## bsk (Stress-activated protein kinase JNK) in Drosophila melanogaster [P92208]

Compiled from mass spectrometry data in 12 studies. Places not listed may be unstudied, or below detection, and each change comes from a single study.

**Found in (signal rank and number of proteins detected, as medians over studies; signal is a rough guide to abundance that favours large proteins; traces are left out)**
* head: no. 990 of 5300 (3 studies, 950 to 1000)
* S2R+ cells: no. 930 of 4200 (1 study)
* prepupa: no. 1300 of 6900 (1 study)
* S2 cells: no. 910 of 1400 (1 study)
* S2 cells (Drosophila melanogaster with Cricket paralysis virus): no. 920 of 1400 (1 study)
* testis: no. 2000 of 5700 (1 study)
* larva: no. 2300 of 5100 (2 studies, 2000 to 2600)
* midgut: no. 1600 of 2400 (1 study)

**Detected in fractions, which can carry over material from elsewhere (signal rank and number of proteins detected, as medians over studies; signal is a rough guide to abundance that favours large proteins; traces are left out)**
* L2-4 cells, cytoplasm: no. 700 of 3300 (1 study)

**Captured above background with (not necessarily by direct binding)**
* NTAP-Ph pull-down vs mock pull-down — anti-protein A pull-downs from cryo-milled Drosophila melanogaster embryos — 3x (n=3)
* anti-BRP immunoprecipitation vs IgG control — immunoprecipitates from synaptosome preparations of adult Drosophila melanogaster heads — 13x (n=4)